## CL 17:1_18:1_18:2_18:2

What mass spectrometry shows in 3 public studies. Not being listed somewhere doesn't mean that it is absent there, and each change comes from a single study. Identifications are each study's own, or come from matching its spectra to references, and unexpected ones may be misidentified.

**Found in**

• liver (Mus musculus) | 2 studies
• skeletal muscle (Danio rerio) | 1 study
• kidney (Mus musculus) | 1 study